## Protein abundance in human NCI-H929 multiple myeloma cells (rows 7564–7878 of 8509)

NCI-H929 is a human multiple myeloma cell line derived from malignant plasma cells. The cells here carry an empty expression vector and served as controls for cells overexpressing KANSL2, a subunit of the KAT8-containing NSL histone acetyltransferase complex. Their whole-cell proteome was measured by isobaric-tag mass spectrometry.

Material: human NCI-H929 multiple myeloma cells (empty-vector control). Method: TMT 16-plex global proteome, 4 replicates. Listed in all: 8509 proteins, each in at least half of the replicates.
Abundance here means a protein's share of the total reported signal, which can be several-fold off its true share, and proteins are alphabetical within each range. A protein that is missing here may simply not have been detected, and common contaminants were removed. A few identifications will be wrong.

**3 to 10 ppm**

| gene | description |
| --- | --- |
| ABCA1 | Phospholipid-transporting ATPase ABCA1 |
| ABCC5 | ATP-binding cassette sub-family C member 5 |
| ABHD17B | Alpha/beta hydrolase domain-containing protein 17B |
| ABHD18 | Protein ABHD18 |
| ABHD3 | Phospholipase ABHD3 |
| ADAMTS17 | A disintegrin and metalloproteinase with thrombospondin motifs 17 |
| ADCK5 | Uncharacterized aarF domain-containing protein kinase 5 |
| ADCY7 | Adenylate cyclase type 7 |
| AKIP1 | A-kinase-interacting protein 1 |
| ALG14 | UDP-N-acetylglucosamine transferase subunit ALG14 |
| ANAPC13 | Anaphase-promoting complex subunit 13 |
| ANKRD10 | Ankyrin repeat domain-containing protein 10 |
| ANKRD49 | Ankyrin repeat domain-containing protein 49 |
| AP2S1 | AP-2 complex subunit sigma |
| APOBR | Apolipoprotein B receptor |
| APPBP2 | Amyloid protein-binding protein 2 |
| ARHGAP42 | Rho GTPase-activating protein 42 |
| ARHGAP6 | Rho GTPase-activating protein 6 |
| ARL6IP6 | ADP-ribosylation factor-like protein 6-interacting protein 6 |
| ARPC1A | Actin-related protein 2/3 complex subunit 1A |
| ARRB1 | Beta-arrestin-1 |
| B3GLCT | Beta-1,3-glucosyltransferase |
| BANK1 | B-cell scaffold protein with ankyrin repeats |
| BMP6 | Bone morphogenetic protein 6 |
| BNIP3L | BCL2/adenovirus E1B 19 kDa protein-interacting protein 3-like |
| BSPRY | B box and SPRY domain-containing protein |
| BTG1 | Protein BTG1 |
| C16orf86 | Uncharacterized protein C16orf86 |
| CA5B | Carbonic anhydrase 5B, mitochondrial |
| CAMKMT | Calmodulin-lysine N-methyltransferase |
| CASP2 | Caspase-2 |
| CCDC18 | Coiled-coil domain-containing protein 18 |
| CCHCR1 | Coiled-coil alpha-helical rod protein 1 |
| CCNL2 | Cyclin-L2 |
| CCNYL1 | Cyclin-Y-like protein 1 |
| CCSAP | Centriole, cilia and spindle-associated protein |
| CD70 | CD70 antigen |
| CDC42EP3 | Cdc42 effector protein 3 |
| CDK11A | Cyclin-dependent kinase 11A |
| CDKN2AIPNL | CDKN2AIP N-terminal-like protein |
| CDR2 | Cerebellar degeneration-related protein 2 |
| CENPL | Centromere protein L |
| CENPO | Centromere protein O |
| CENPP | Centromere protein P |
| CENPS | Centromere protein S |
| CEPT1 | Choline/ethanolaminephosphotransferase 1 |
| CHCHD5 | Coiled-coil-helix-coiled-coil-helix domain-containing protein 5 |
| CHMP1B | Charged multivesicular body protein 1b |
| CLCN5 | H(+)/Cl(-) exchange transporter 5 |
| CLK1 | Dual specificity protein kinase CLK1 |
| CNIH1 | Protein cornichon homolog 1 |
| CNTLN | Centlein |
| COL4A4 | Collagen alpha-4(IV) chain |
| COL6A2 | Collagen alpha-2(VI) chain |
| COLGALT2 | Procollagen galactosyltransferase 2 |
| COX20 | Cytochrome c oxidase assembly protein COX20, mitochondrial |
| CREB1 | Cyclic AMP-responsive element-binding protein 1 |
| CRIP1 | Cysteine-rich protein 1 |
| CTBS | Di-N-acetylchitobiase |
| CTSO | Cathepsin O |
| DAZAP2 | DAZ-associated protein 2 |
| DCAF10 | DDB1- and CUL4-associated factor 10 |
| DCLRE1A | DNA cross-link repair 1A protein |
| DGAT1 | Diacylglycerol O-acyltransferase 1 |
| DHRS13 | Dehydrogenase/reductase SDR family member 13 |
| DHX32 | Putative pre-mRNA-splicing factor ATP-dependent RNA helicase DHX32 |
| DIABLO | Diablo IAP-binding mitochondrial protein |
| DTD2 | D-aminoacyl-tRNA deacylase 2 |
| DYNC1I1 | Cytoplasmic dynein 1 intermediate chain 1 |
| DYNC2I1 | Cytoplasmic dynein 2 intermediate chain 1 |
| DYNC2I2 | Cytoplasmic dynein 2 intermediate chain 2 |
| DYNLT1 | Dynein light chain Tctex-type 1 |
| E2F5 | Transcription factor E2F5 |
| EBP | 3-beta-hydroxysteroid-Delta(8),Delta(7)-isomerase |
| EFNB1 | Ephrin-B1 |
| ELAC1 | Zinc phosphodiesterase ELAC protein 1 |
| ELF4 | ETS-related transcription factor Elf-4 |
| ERF | ETS domain-containing transcription factor ERF |
| EXO1 | Exonuclease 1 |
| EXT1 | Exostosin-1 |
| FAIM | Fas apoptotic inhibitory molecule 1 |
| FAM185A | Protein FAM185A |
| FANCA | Fanconi anemia group A protein |
| FANCB | Fanconi anemia group B protein |
| FASTK | Fas-activated serine/threonine kinase |
| FBXO41 | F-box only protein 41 |
| FBXO45 | F-box/SPRY domain-containing protein 1 |
| FICD | Protein adenylyltransferase FICD |
| FKRP | Ribitol 5-phosphate transferase FKRP |
| FRY | Protein furry homolog |
| FSIP2 | Fibrous sheath-interacting protein 2 |
| FUOM | Fucose mutarotase |
| FZR1 | Fizzy-related protein homolog |
| G6PC3 | Glucose-6-phosphatase 3 |
| GARRE1 | Granule associated Rac and RHOG effector protein 1 |
| GNA12 | Guanine nucleotide-binding protein subunit alpha-12 |
| GNG5/GNG5B | Guanine nucleotide-binding protein G(I)/G(S)/G(O) subunit gamma-5 |
| GPN3 | GPN-loop GTPase 3 |
| GRK3 | G protein-coupled receptor kinase 3 |
| GTF2A2 | Transcription initiation factor IIA subunit 2 |
| GZF1 | GDNF-inducible zinc finger protein 1 |
| HPS1 | BLOC-3 complex member HPS1 |
| HSDL1 | Inactive hydroxysteroid dehydrogenase-like protein 1 |
| HSPG2 | Basement membrane-specific heparan sulfate proteoglycan core protein |
| IER2 | Immediate early response gene 2 protein |
| IFT122 | Intraflagellar transport protein 122 homolog |
| IFT56 | Intraflagellar transport protein 56 |
| IFT57 | Intraflagellar transport protein 57 homolog |
| ILRUN | Protein ILRUN |
| ING4 | Inhibitor of growth protein 4 |
| IP6K1 | Inositol hexakisphosphate kinase 1 |
| IPMK | Inositol polyphosphate multikinase |
| IRAK2 | Interleukin-1 receptor-associated kinase-like 2 |
| ITPKC | Inositol-trisphosphate 3-kinase C |
| JADE2 | E3 ubiquitin-protein ligase Jade-2 |
| KAZN | Kazrin |
| KIAA1328 | Protein hinderin |
| KICS2 | KICSTOR subunit 2 |
| KIF16B | Kinesin-like protein KIF16B |
| KIF18A | Kinesin-like protein KIF18A |
| KLHDC10 | Kelch domain-containing protein 10 |
| KLHDC3 | Kelch domain-containing protein 3 |
| KLHL13/KLHL9 | Kelch-like protein 13 |
| KLHL29 | Kelch-like protein 29 |
| KMT5B | Histone-lysine N-methyltransferase KMT5B |
| KXD1 | KxDL motif-containing protein 1 |
| LCORL | Ligand-dependent nuclear receptor corepressor-like protein |
| LEF1 | Lymphoid enhancer-binding factor 1 |
| LMO4 | LIM domain transcription factor LMO4 |
| LNX2 | Ligand of Numb protein X 2 |
| LRP5 | Low-density lipoprotein receptor-related protein 5 |
| LYRM4 | LYR motif-containing protein 4 |
| LYRM9 | LYR motif-containing protein 9 |
| MAFF | Transcription factor MafF |
| MAGI1 | Membrane-associated guanylate kinase, WW and PDZ domain-containing protein 1 |
| MAP3K3 | Mitogen-activated protein kinase kinase kinase 3 |
| MAST4 | Microtubule-associated serine/threonine-protein kinase 4 |
| MAT1A | S-adenosylmethionine synthase isoform type-1 |
| MBNL3 | Muscleblind-like protein 3 |
| MCPH1 | Microcephalin |
| MED21 | Mediator of RNA polymerase II transcription subunit 21 |
| MED31 | Mediator of RNA polymerase II transcription subunit 31 |
| MET | Hepatocyte growth factor receptor |
| MFAP3 | Microfibril-associated glycoprotein 3 |
| MFSD12 | Major facilitator superfamily domain-containing protein 12 |
| MFSD4B | Sodium-dependent glucose transporter 1 |
| MGRN1 | E3 ubiquitin-protein ligase MGRN1 |
| MITF | Microphthalmia-associated transcription factor |
| MMADHC | Cobalamin trafficking protein CblD |
| MON1A | Vacuolar fusion protein MON1 homolog A |
| MOSPD1 | Motile sperm domain-containing protein 1 |
| MPND | MPN domain-containing protein |
| MPP7 | MAGUK p55 subfamily member 7 |
| MRFAP1 | MORF4 family-associated protein 1 |
| MSANTD2 | Myb/SANT-like DNA-binding domain-containing protein 2 |
| MSMO1 | Methylsterol monooxygenase 1 |
| MTRF1L | Peptide chain release factor 1-like, mitochondrial |
| MTSS2 | Protein MTSS 2 |
| NABP2 | SOSS complex subunit B1 |
| NAPB | Beta-soluble NSF attachment protein |
| NCALD | Neurocalcin-delta |
| NCOA4 | Nuclear receptor coactivator 4 |
| NEK3 | Serine/threonine-protein kinase Nek3 |
| NIPSNAP3B | Protein NipSnap homolog 3B |
| NOTCH3 | Neurogenic locus notch homolog protein 3 |
| NPHP4 | Nephrocystin-4 |
| NUDT15 | Nucleotide triphosphate diphosphatase NUDT15 |
| NUDT3 | Diphosphoinositol polyphosphate phosphohydrolase 1 |
| NUDT6 | Nucleoside diphosphate-linked moiety X motif 6 |
| NUDT7 | Peroxisomal coenzyme A diphosphatase NUDT7 |
| NXT2 | NTF2-related export protein 2 |
| OAF | Out at first protein homolog |
| OIT3 | Oncoprotein-induced transcript 3 protein |
| P2RY6 | P2Y purinoceptor 6 |
| PABPC4L | Polyadenylate-binding protein 4-like |
| PALB2 | Partner and localizer of BRCA2 |
| PALLD | Palladin |
| PAN3 | PAN2-PAN3 deadenylation complex subunit PAN3 |
| PARL | Presenilin-associated rhomboid-like protein, mitochondrial |
| PCGF6 | Polycomb group RING finger protein 6 |
| PDP2 | [Pyruvate dehydrogenase [acetyl-transferring]]-phosphatase 2, mitochondrial |
| PET100 | Protein PET100 homolog, mitochondrial |
| PIAS3 | E3 SUMO-protein ligase PIAS3 |
| PIGU | GPI-anchor transamidase component PIGU |
| PIK3IP1 | Phosphoinositide-3-kinase-interacting protein 1 |
| PKD2 | Polycystin-2 |
| PLAG1 | Zinc finger protein PLAG1 |
| PLCH1 | 1-phosphatidylinositol 4,5-bisphosphate phosphodiesterase eta-1 |
| PMAIP1 | Phorbol-12-myristate-13-acetate-induced protein 1 |
| PNPLA4 | Patatin-like phospholipase domain-containing protein 4 |
| POLH | DNA polymerase eta |
| POLR3G | DNA-directed RNA polymerase III subunit RPC7 |
| POP7 | Ribonuclease P protein subunit p20 |
| PPP1R12B | Protein phosphatase 1 regulatory subunit 12B |
| PRAF2 | PRA1 family protein 2 |
| PRKCE/PRKCH | Protein kinase C epsilon type |
| PRSS21 | Testisin |
| PSEN1 | Presenilin-1 |
| PTPN22 | Tyrosine-protein phosphatase non-receptor type 22 |
| Q9UF83 | Uncharacterized protein DKFZp434B061 |
| R3HDM4 | R3H domain-containing protein 4 |
| RBM41 | RNA-binding protein 41 |
| RCBTB2 | RCC1 and BTB domain-containing protein 2 |
| REEP3 | Receptor expression-enhancing protein 3 |
| RGPD8/RGPD5 | RANBP2-like and GRIP domain-containing protein 8 |
| RGS16 | Regulator of G-protein signaling 16 |
| RHBDD1 | Rhomboid-related protein 4 |
| RIPOR1 | Rho family-interacting cell polarization regulator 1 |
| RITA1 | RBPJ-interacting and tubulin-associated protein 1 |
| RNF6 | E3 ubiquitin-protein ligase RNF6 |
| RXRA | Retinoic acid receptor RXR-alpha |
| SAP30L | Histone deacetylase complex subunit SAP30L |
| SASH1 | SAM and SH3 domain-containing protein 1 |
| SCN3A | Sodium channel protein type 3 subunit alpha |
| SELENOT | Thioredoxin reductase-like selenoprotein T |
| SEMA4D | Semaphorin-4D |
| SERAC1 | Protein SERAC1 |
| SERPINB8 | Serpin B8 |
| SGMS1 | Phosphatidylcholine:ceramide cholinephosphotransferase 1 |
| SGSM3 | Small G protein signaling modulator 3 |
| SGTB | Small glutamine-rich tetratricopeptide repeat-containing protein beta |
| SIDT1 | SID1 transmembrane family member 1 |
| SINHCAF | SIN3-HDAC complex-associated factor |
| SLC25A26 | Mitochondrial S-adenosylmethionine carrier protein |
| SLC25A29 | Mitochondrial basic amino acids transporter |
| SLC25A35 | Solute carrier family 25 member 35 |
| SLC27A3 | Long-chain fatty acid transport protein 3 |
| SLC30A5 | Proton-coupled zinc antiporter SLC30A5 |
| SLC35A4 | SLC35A4 upstream open reading frame protein |
| SLC35C1 | GDP-fucose transporter 1 |
| SLC4A4 | Electrogenic sodium bicarbonate cotransporter 1 |
| SLC7A6OS | Probable RNA polymerase II nuclear localization protein SLC7A6OS |
| SLF2 | SMC5-SMC6 complex localization factor protein 2 |
| SMIM7 | Small integral membrane protein 7 |
| SMUG1 | Single-strand selective monofunctional uracil DNA glycosylase |
| SNRPE | Small nuclear ribonucleoprotein E |
| SORBS1 | Sorbin and SH3 domain-containing protein 1 |
| SORBS3 | Vinexin |
| SOX2 | Transcription factor SOX-2 |
| SPRY1 | Protein sprouty homolog 1 |
| SSBP3 | Single-stranded DNA-binding protein 3 |
| STARD3 | StAR-related lipid transfer protein 3 |
| SUPT7L | STAGA complex 65 subunit gamma |
| SURF2 | Surfeit locus protein 2 |
| SV2A | Synaptic vesicle glycoprotein 2A |
| TADA1 | Transcriptional adapter 1 |
| TAF13 | Transcription initiation factor TFIID subunit 13 |
| TAF1B | TATA box-binding protein-associated factor RNA polymerase I subunit B |
| TAF8 | Transcription initiation factor TFIID subunit 8 |
| TAF9B | Transcription initiation factor TFIID subunit 9B |
| TANGO2 | Transport and Golgi organization protein 2 homolog |
| TBC1D12 | TBC1 domain family member 12 |
| TEC | Tyrosine-protein kinase Tec |
| THAP11 | THAP domain-containing protein 11 |
| TIMM17A | Mitochondrial import inner membrane translocase subunit Tim17-A |
| TM7SF3 | Transmembrane 7 superfamily member 3 |
| TMEM134 | Transmembrane protein 134 |
| TMEM14C | Transmembrane protein 14C |
| TMEM160 | Transmembrane protein 160 |
| TMEM181 | Transmembrane protein 181 |
| TMEM223 | Transmembrane protein 223 |
| TMEM238 | Transmembrane protein 238 |
| TMEM41A | Transmembrane protein 41A |
| TMEM59 | Transmembrane protein 59 |
| TPCN1 | Two pore channel protein 1 |
| TRAPPC2B/TRAPPC2 | Trafficking protein particle complex subunit 2B |
| TRDMT1 | tRNA (cytosine(38)-C(5))-methyltransferase |
| TRIM44 | Tripartite motif-containing protein 44 |
| TRIM8 | E3 ubiquitin-protein ligase TRIM8 |
| TSPAN14 | Tetraspanin-14 |
| TTC31 | Tetratricopeptide repeat protein 31 |
| TTC9C | Tetratricopeptide repeat protein 9C |
| TUSC2 | Tumor suppressor candidate 2 |
| TVP23B/TVP23C | Golgi apparatus membrane protein TVP23 homolog B |
| TWSG1 | Twisted gastrulation protein homolog 1 |
| UBE2G2 | Ubiquitin-conjugating enzyme E2 G2 |
| UBOX5 | RING finger protein 37 |
| UGGT2 | UDP-glucose:glycoprotein glucosyltransferase 2 |
| ULK1 | Serine/threonine-protein kinase ULK1 |
| USP35 | Ubiquitin carboxyl-terminal hydrolase 35 |
| USP6NL | USP6 N-terminal-like protein |
| VAMP2 | Vesicle-associated membrane protein 2 |
| VAMP5 | Vesicle-associated membrane protein 5 |
| VCPKMT | Protein N-lysine methyltransferase METTL21D |
| VSNL1 | Visinin-like protein 1 |
| WHR1 | Winged helix repair factor 1 |
| WWOX | WW domain-containing oxidoreductase |
| XPA | DNA repair protein complementing XP-A cells |
| XYLT2 | Xylosyltransferase 2 |
| YIF1A | Protein YIF1A |
| YIPF6 | Protein YIPF6 |
| ZBTB5 | Zinc finger and BTB domain-containing protein 5 |
| ZDHHC16 | Palmitoyltransferase ZDHHC16 |
| ZFP37 | Zinc finger protein 37 homolog |
| ZFPM1 | Zinc finger protein ZFPM1 |
| ZFTA | Zinc finger translocation-associated protein |
| ZFYVE28 | Lateral signaling target protein 2 homolog |
| ZMAT3 | Zinc finger matrin-type protein 3 |
| ZNF189 | Zinc finger protein 189 |
| ZNF337 | Zinc finger protein 337 |
| ZNF354A | Zinc finger protein 354A |
| ZNF462 | Zinc finger protein 462 |
| ZNF467 | Zinc finger protein 467 |
| ZNF468/ZNF28 | Zinc finger protein 468 |
| ZNF496 | Zinc finger protein 496 |
| ZNF518A | Zinc finger protein 518A |
| ZNF532 | Zinc finger protein 532 |
| ZNF544 | Zinc finger protein 544 |
| ZNF669 | Zinc finger protein 669 |
| ZNF691 | Zinc finger protein 691 |
| ZNF7 | Zinc finger protein 7 |
| ZNF777 | Zinc finger protein 777 |
| ZNF865 | Zinc finger protein 865 |
| ZNHIT1 | Zinc finger HIT domain-containing protein 1 |
| ZSCAN21 | Zinc finger and SCAN domain-containing protein 21 |